== SSF2 Ribosome biogenesis protein SSF2 in Saccharomyces cerevisiae ==

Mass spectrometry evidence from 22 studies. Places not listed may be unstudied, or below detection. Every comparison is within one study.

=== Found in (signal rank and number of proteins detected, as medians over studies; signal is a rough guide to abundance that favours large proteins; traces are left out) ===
cultured cells: #2100 of 3800 (17 studies, middle half 1800 to 2400)

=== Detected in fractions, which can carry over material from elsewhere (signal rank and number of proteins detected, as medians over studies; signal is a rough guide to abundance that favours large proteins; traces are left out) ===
cultured cells, nucleus: #370 of 3400 (1 study)

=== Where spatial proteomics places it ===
nucleus: yeast cells

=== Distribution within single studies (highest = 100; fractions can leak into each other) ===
fractions of cultured cells: ER membranes, Rtn1 immunoisolation 100, crude membranes 42, whole 25, carbonate-washed membranes 16

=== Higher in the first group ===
Saccharomyces cerevisiae cells | 2 h recovery vs YPE growth, wild type | 1.7-fold (n=3)

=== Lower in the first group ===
chromatin fraction of alpha-factor G1-arrested Saccharomyces cerevisiae cells | Zeocin vs untreated, in wild-type cells | 1.4-fold (n=3)
whole-cell homogenate of Saccharomyces cerevisiae (strain SSY122) cells grown in SCD medium | 8 mM DTT (2 h) vs untreated | 1.7-fold (n=3)

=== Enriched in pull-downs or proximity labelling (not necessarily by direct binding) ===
anti-GFP pull-downs from Saccharomyces cerevisiae cells expressing GFP or GFP-Sgt1 | GFP-Sgt1 pull-down vs GFP alone, at 30 °C | 3-fold (n=4)
anti-GFP pull-downs from Saccharomyces cerevisiae cells expressing GFP or GFP-Sgt1 | GFP-Sgt1 pull-down vs GFP alone, after heat shock at 42 °C for 30 min | 2.1-fold (n=4)

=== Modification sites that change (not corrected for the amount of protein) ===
S284 phosphorylation (Q12153): Saccharomyces cerevisiae wild-type cells grown in synthetic dextrose complete medium | nitrogen starvation vs exponential growth, wild type | 3.1-fold lower (n=6)
T15 phosphorylation (Q12153): Saccharomyces cerevisiae cells grown in SD medium | 8 days of starvation vs exponential growth, both untreated | quantified only in day 8 untreated (n=3)
T320 phosphorylation (Q12153): Saccharomyces cerevisiae wild-type cells grown in synthetic dextrose complete medium | nitrogen starvation vs exponential growth, wild type | 2.5-fold lower (n=6)